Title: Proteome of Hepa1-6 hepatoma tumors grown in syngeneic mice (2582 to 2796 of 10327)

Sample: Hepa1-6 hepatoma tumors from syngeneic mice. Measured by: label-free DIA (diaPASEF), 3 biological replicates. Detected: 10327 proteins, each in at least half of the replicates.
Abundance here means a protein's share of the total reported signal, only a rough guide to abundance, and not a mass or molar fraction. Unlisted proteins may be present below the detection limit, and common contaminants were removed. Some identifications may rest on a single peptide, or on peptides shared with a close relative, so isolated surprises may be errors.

Rank	Gene	Protein id	Name	Share (ppm)
2582	Cxadr	P97792	Coxsackievirus and adenovirus receptor homolog	52
2583	Psmb5	O55234	Proteasome subunit beta type-5	52
2584	Ndufb1	P0DN34	NADH dehydrogenase [ubiquinone] 1 beta subcomplex subunit 1	52
2585	Eci2	Q9WUR2	Enoyl-CoA delta isomerase 2	52
2586	Twf2	Q9Z0P5	Twinfilin-2	52
2587	Cmc1	Q9CPZ8	COX assembly mitochondrial protein homolog	52
2588	Nob1	Q8BW10	RNA-binding protein NOB1	52
2589	Abcf2	Q99LE6	ATP-binding cassette sub-family F member 2	52
2590	Casq1	O09165	Calsequestrin-1	52
2591	Ndufa6	Q9CQZ5	NADH dehydrogenase [ubiquinone] 1 alpha subcomplex subunit 6	51
2592	Mrps7	Q80X85	Small ribosomal subunit protein uS7m	51
2593	Akr1e2	Q9DCT1	1,5-anhydro-D-fructose reductase	51
2594	Stag1	Q9D3E6	Cohesin subunit SA-1	51
2595	Scamp4	Q9JKV5	Secretory carrier-associated membrane protein 4	51
2596	Stra6	O70491	Receptor for retinol uptake STRA6	51
2597	Pex14	Q9R0A0	Peroxisomal membrane protein PEX14	51
2598	Tmem161b	Q8C2L6	Transmembrane protein 161B	51
2599	Naaa	Q9D7V9	N-acylethanolamine-hydrolyzing acid amidase	51
2600	Tm4sf1	Q64302	Transmembrane 4 L6 family member 1	51
2601	Stxbp3	Q60770	Syntaxin-binding protein 3	51
2602	Rfc4	Q99J62	Replication factor C subunit 4	51
2603	Nvl	Q9DBY8	Nuclear valosin-containing protein-like	51
2604	Srrm1	Q52KI8	Serine/arginine repetitive matrix protein 1	51
2605	Nudt3	Q9JI46	Diphosphoinositol polyphosphate phosphohydrolase 1	51
2606	Mindy1	Q76LS9	Ubiquitin carboxyl-terminal hydrolase MINDY-1	51
2607	Mrps18a	Q99N85	Large ribosomal subunit protein mL66	51
2608	Epb41	P48193	Protein 4.1	51
2609	Vrk1	Q80X41	Serine/threonine-protein kinase VRK1	51
2610	Usp4	P35123	Ubiquitin carboxyl-terminal hydrolase 4	51
2611	Cul4a	Q3TCH7	Cullin-4A	51
2612	Hnrnph2	P70333	Heterogeneous nuclear ribonucleoprotein H2	51
2613	Pin4	Q9CWW6	Peptidyl-prolyl cis-trans isomerase NIMA-interacting 4	51
2614	Sart1	Q9Z315	U4/U6.U5 tri-snRNP-associated protein 1	51
2615	Ca1	P13634	Carbonic anhydrase 1	51
2616	Ptprd	Q64487	Receptor-type tyrosine-protein phosphatase delta	51
2617	Smc4	Q8CG47	Structural maintenance of chromosomes protein 4	51
2618	Itga5	P11688	Integrin alpha-5	50
2619	Aldh16a1	Q571I9	Aldehyde dehydrogenase family 16 member A1	50
2620	Ndufb6	Q3UIU2	NADH dehydrogenase [ubiquinone] 1 beta subcomplex subunit 6	50
2621	Mrpl24	Q9CQ06	Large ribosomal subunit protein uL24m	50
2622	Tmem63b	Q3TWI9	Mechanosensitive cation channel TMEM63B	50
2623	Emc8	O70378	ER membrane protein complex subunit 8	50
2624	Arfgap1	Q9EPJ9	ADP-ribosylation factor GTPase-activating protein 1	50
2625	Agk	Q9ESW4	Acylglycerol kinase, mitochondrial	50
2626	Iap	P03975	IgE-binding protein	50
2627	Prpf31	Q8CCF0	U4/U6 small nuclear ribonucleoprotein Prp31	50
2628	Camp	P51437	Cathelicidin antimicrobial peptide	50
2629	Strn	O55106	Striatin	50
2630	Stau1	Q9Z108	Double-stranded RNA-binding protein Staufen homolog 1	50
2631	Gng4	P50153	Guanine nucleotide-binding protein G(I)/G(S)/G(O) subunit gamma-4	50
2632	Cda	P56389	Cytidine deaminase	50
2633	Slc44a1	Q6X893	Choline transporter-like protein 1	50
2634	Dcun1d4	Q8CCA0	DCN1-like protein 4	50
2635	Abcd3	P55096	ATP-binding cassette sub-family D member 3	50
2636	Stat5b	P42232	Signal transducer and activator of transcription 5B	50
2637	Vps26b	Q8C0E2	Vacuolar protein sorting-associated protein 26B	50
2638	Pam16	Q9CQV1	Mitochondrial import inner membrane translocase subunit TIM16	50
2639	Sec24a	Q3U2P1	Protein transport protein Sec24A	50
2640	Msto1	Q2YDW2	Protein misato homolog 1	50
2641	Bphl	Q8R164	Serine hydrolase BPHL	50
2642	Nsun5	Q8K4F6	28S rRNA (cytosine-C(5))-methyltransferase	50
2643	Entpd1	P55772	Ectonucleoside triphosphate diphosphohydrolase 1	50
2644	Stxbp1	O08599	Syntaxin-binding protein 1	50
2645	Alkbh5	Q3TSG4	RNA demethylase ALKBH5	50
2646	Dglucy	Q8BH86	D-glutamate cyclase, mitochondrial	50
2647	Cav1	P49817	Caveolin-1	50
2648	Tradd	Q3U0V2	Tumor necrosis factor receptor type 1-associated DEATH domain protein	50
2649	Guk1	Q64520	Guanylate kinase	50
2650	Hacd3	Q8K2C9	Very-long-chain (3R)-3-hydroxyacyl-CoA dehydratase 3	50
2651	Mrpl13	Q9D1P0	Large ribosomal subunit protein uL13m	50
2652	Exosc1	Q9DAA6	Exosome complex component CSL4	49
2653	Nenf	Q9CQ45	Neudesin	49
2654	Polr2e	Q80UW8	DNA-directed RNA polymerases I, II, and III subunit RPABC1	49
2655	Adprs	Q8CG72	ADP-ribosylhydrolase ARH3	49
2656	Brix1	Q9DCA5	Ribosome biogenesis protein BRX1 homolog	49
2657	Mrps28	Q9CY16	Small ribosomal subunit protein bS1m	49
2658	Pacsin3	Q99JB8	Protein kinase C and casein kinase II substrate protein 3	49
2659	Procr	Q64695	Endothelial protein C receptor	49
2660	Hccs	P53702	Holocytochrome c-type synthase	49
2661	Golph3	Q9CRA5	Golgi phosphoprotein 3	49
2662	Faah	O08914	Fatty-acid amide hydrolase 1	49
2663	Otud4	B2RRE7	OTU domain-containing protein 4	49
2664	Ppcs	Q8VDG5	Phosphopantothenate--cysteine ligase	49
2665	Ndufb8	Q9D6J5	NADH dehydrogenase [ubiquinone] 1 beta subcomplex subunit 8, mitochondrial	49
2666	Tfrc	Q62351	Transferrin receptor protein 1	49
2667	Grcc10	O35127	Protein C10	49
2668	Pold1	P52431	DNA polymerase delta catalytic subunit	49
2669	Aif1	O70200	Allograft inflammatory factor 1	49
2670	Prelp	Q9JK53	Prolargin	49
2671	Crebbp	P45481	Histone lysine acetyltransferase CREBBP	49
2672	Nup188	Q6ZQH8	Nucleoporin NUP188	49
2673	Dtx3l	Q3UIR3	E3 ubiquitin-protein ligase DTX3L	49
2674	Selenot	P62342	Thioredoxin reductase-like selenoprotein T	49
2675	Psme4	Q5SSW2	Proteasome activator complex subunit 4	49
2676	Sp100	O35892	Nuclear autoantigen Sp-100	49
2677	Wdr45b	Q9CR39	WD repeat domain phosphoinositide-interacting protein 3	49
2678	Gak	Q99KY4	Cyclin-G-associated kinase	49
2679	Elmo2	Q8BHL5	Engulfment and cell motility protein 2	49
2680	Wbp11	Q923D5	WW domain-binding protein 11	49
2681	Nek7	Q9ES74	Serine/threonine-protein kinase Nek7	49
2682	Alg8	Q6P8H8	Dolichyl pyrophosphate Glc1Man9GlcNAc2 alpha-1,3-glucosyltransferase	49
2683	Ankrd17	Q99NH0	Ankyrin repeat domain-containing protein 17	49
2684	Pdk1	Q8BFP9	[Pyruvate dehydrogenase (acetyl-transferring)] kinase isozyme 1, mitochondrial	49
2685	Ggh	Q9Z0L8	Gamma-glutamyl hydrolase	49
2686	Ppie	Q9QZH3	Peptidyl-prolyl cis-trans isomerase E	49
2687	Akr1b7	P21300	Aldo-keto reductase family 1 member B7	49
2688	Tex10	Q3URQ0	Testis-expressed protein 10	49
2689	Wrnip1	Q91XU0	ATPase WRNIP1	49
2690	Rbm22	Q8BHS3	Pre-mRNA-splicing factor RBM22	49
2691	Rnf126	Q91YL2	E3 ubiquitin-protein ligase RNF126	49
2692	Arap1	Q4LDD4	Arf-GAP with Rho-GAP domain, ANK repeat and PH domain-containing protein 1	49
2693	Lin7c	O88952	Protein lin-7 homolog C	49
2694	Nab2	Q61127	NGFI-A-binding protein 2	49
2695	Pdzd11	Q9CZG9	PDZ domain-containing protein 11	49
2696	Dennd10	Q9D8N2	DENN domain-containing protein 10	48
2697	Pcsk9	Q80W65	Proprotein convertase subtilisin/kexin type 9	48
2698	Cdc73	Q8JZM7	Parafibromin	48
2699	Cabs1	Q8C633	Calcium-binding and spermatid-specific protein 1	48
2700	Wdr3	Q8BHB4	WD repeat-containing protein 3	48
2701	Prkra	Q9WTX2	Interferon-inducible double-stranded RNA-dependent protein kinase activator A	48
2702	Aak1	Q3UHJ0	AP2-associated protein kinase 1	48
2703	Dhcr7	O88455	7-dehydrocholesterol reductase	48
2704	Cd2bp2	Q9CWK3	CD2 antigen cytoplasmic tail-binding protein 2	48
2705	Crip2	Q9DCT8	Cysteine-rich protein 2	48
2706	Sin3a	Q60520	Paired amphipathic helix protein Sin3a	48
2707	Dhrs4	Q99LB2	Dehydrogenase/reductase SDR family member 4	48
2708	Rufy1	Q8BIJ7	RUN and FYVE domain-containing protein 1	48
2709	Pcca	Q91ZA3	Propionyl-CoA carboxylase alpha chain, mitochondrial	48
2710	Slc25a12	Q8BH59	Electrogenic aspartate/glutamate antiporter SLC25A12, mitochondrial	48
2711	Helz	Q6DFV5	Probable helicase with zinc finger domain	48
2712	Ranbp9	P69566	Ran-binding protein 9	48
2713	Pycr3	Q9DCC4	Pyrroline-5-carboxylate reductase 3	48
2714	Tmx2	Q9D710	Thioredoxin-related transmembrane protein 2	48
2715	Cpsf3	Q9QXK7	Cleavage and polyadenylation specificity factor subunit 3	48
2716	Myo1d	Q5SYD0	Unconventional myosin-Id	48
2717	Timm17b	Q9Z0V7	Mitochondrial import inner membrane translocase subunit Tim17-B	48
2718	Zbtb20	Q8K0L9	Zinc finger and BTB domain-containing protein 20	48
2719	Tbl1x	Q9QXE7	F-box-like/WD repeat-containing protein TBL1X	48
2720	Rcn2	Q8BP92	Reticulocalbin-2	48
2721	Mrpl43	Q99N89	Large ribosomal subunit protein mL43	48
2722	Hdhd2	Q3UGR5	Haloacid dehalogenase-like hydrolase domain-containing protein 2	48
2723	Hira	Q61666	Protein HIRA	48
2724	Ppp1r9b	Q6R891	Neurabin-2	48
2725	Dbn1	Q9QXS6	Drebrin	48
2726	Nemp1	Q6ZQE4	Nuclear envelope integral membrane protein 1	48
2727	Shc1	P98083	SHC-transforming protein 1	48
2728	Gne	Q91WG8	Bifunctional UDP-N-acetylglucosamine 2-epimerase/N-acetylmannosamine kinase	48
2729	Nifk	Q91VE6	MKI67 FHA domain-interacting nucleolar phosphoprotein	48
2730	Hexa	P29416	Beta-hexosaminidase subunit alpha	48
2731	Pus1	Q9WU56	Pseudouridylate synthase 1 homolog	48
2732	Gmpr2	Q99L27	GMP reductase 2	47
2733	Slc12a7	Q9WVL3	Solute carrier family 12 member 7	47
2734	Ubqln4	Q99NB8	Ubiquilin-4	47
2735	Znfx1	Q8R151	NFX1-type zinc finger-containing protein 1	47
2736	Arhgef25	Q9CWR0	Rho guanine nucleotide exchange factor 25	47
2737	Ptbp2	Q91Z31	Polypyrimidine tract-binding protein 2	47
2738	Abcb10	Q9JI39	ATP-binding cassette sub-family B member 10, mitochondrial	47
2739	Crlf3	Q9Z2L7	Cytokine receptor-like factor 3	47
2740	Lnpk	Q7TQ95	Endoplasmic reticulum junction formation protein lunapark	47
2741	Supv3l1	Q80YD1	ATP-dependent RNA helicase SUPV3L1, mitochondrial	47
2742	Vps33a	Q9D2N9	Vacuolar protein sorting-associated protein 33A	47
2743	Mrpl18	Q9CQL5	Large ribosomal subunit protein uL18m	47
2744	Gnb3	Q61011	Guanine nucleotide-binding protein G(I)/G(S)/G(T) subunit beta-3	47
2745	Kpna4	O35343	Importin subunit alpha-3	47
2746	Trmt2a	Q8BNV1	tRNA (uracil-5-)-methyltransferase homolog A	47
2747	Itprid2	Q922B9	Protein ITPRID2	47
2748	Ly6c1	P0CW02	Lymphocyte antigen 6C1	47
2749	Sigirr	Q9JLZ8	Single Ig IL-1-related receptor	47
2750	Acat2	Q8CAY6	Acetyl-CoA acetyltransferase, cytosolic	47
2751	Erc1	Q99MI1	ELKS/Rab6-interacting/CAST family member 1	47
2752	Wipi2	Q80W47	WD repeat domain phosphoinositide-interacting protein 2	47
2753	Pter	Q60866	N-acetyltaurine hydrolase	47
2754	Tsc22d1	P62500	TSC22 domain family protein 1	47
2755	Tmem258	P61166	Dolichyl-diphosphooligosaccharide--protein glycosyltransferase subunit TMEM258	47
2756	Mrps11	Q9DCA2	Small ribosomal subunit protein uS11m	47
2757	Ndufaf3	Q9JKL4	NADH dehydrogenase [ubiquinone] 1 alpha subcomplex assembly factor 3	47
2758	Neu1	O35657	Sialidase-1	47
2759	Scamp1	Q8K021	Secretory carrier-associated membrane protein 1	47
2760	Mrpl15	Q9CPR5	Large ribosomal subunit protein uL15m	47
2761	Mrpl11	Q9CQF0	Large ribosomal subunit protein uL11m	47
2762	Crip1	P63254	Cysteine-rich protein 1	47
2763	Msi2	Q920Q6	RNA-binding protein Musashi homolog 2	47
2764	Dctn4	Q8CBY8	Dynactin subunit 4	47
2765	Spryd4	Q91WK1	SPRY domain-containing protein 4	47
2766	Cdc42bpa	Q3UU96	Serine/threonine-protein kinase MRCK alpha	47
2767	Nt5c2	Q3V1L4	Cytosolic purine 5'-nucleotidase	47
2768	Rbm42	Q91V81	RNA-binding protein 42	47
2769	Fam210a	Q8BGY7	Protein FAM210A	47
2770	Pspc1	Q8R326	Paraspeckle component 1	47
2771	Ago1	Q8CJG1	Protein argonaute-1	47
2772	Cfap20	Q8BTU1	Cilia- and flagella-associated protein 20	47
2773	Selenos	Q9BCZ4	Selenoprotein S	47
2774	Ctsl	P06797	Procathepsin L	46
2775	Fam20b	Q8VCS3	Glycosaminoglycan xylosylkinase	46
2776	Ube2d1	P61080	Ubiquitin-conjugating enzyme E2 D1	46
2777	Prkacb	P68181	cAMP-dependent protein kinase catalytic subunit beta	46
2778	Qsox1	Q8BND5	Sulfhydryl oxidase 1	46
2779	Unc45a	Q99KD5	Protein unc-45 homolog A	46
2780	Ebna1bp2	Q9D903	Probable rRNA-processing protein EBP2	46
2781	Gcdh	Q60759	Glutaryl-CoA dehydrogenase, mitochondrial	46
2782	Cryzl1	Q921W4	Quinone oxidoreductase-like protein 1	46
2783	Ik	Q9Z1M8	Protein Red	46
2784	Syap1	Q9D5V6	Synapse-associated protein 1	46
2785	Triobp	Q99KW3	TRIO and F-actin-binding protein	46
2786	Ccs	Q9WU84	Copper chaperone for superoxide dismutase	46
2787	Paf1	Q8K2T8	RNA polymerase II-associated factor 1 homolog	46
2788	Psmg2	Q9EST4	Proteasome assembly chaperone 2	46
2789	Rpa3	Q9CQ71	Replication protein A 14 kDa subunit	46
2790	Inhca	Q9DBD0	Inhibitor of carbonic anhydrase	46
2791	Tram1	Q91V04	Translocating chain-associated membrane protein 1	46
2792	Ppp3r1	Q63810	Calcineurin subunit B type 1	46
2793	Hmox1	P14901	Heme oxygenase 1	46
2794	Ndrg2	Q9QYG0	Protein NDRG2	46
2795	Nfkb2	Q9WTK5	Nuclear factor NF-kappa-B p100 subunit	46
2796	Nutf2	P61971	Nuclear transport factor 2	46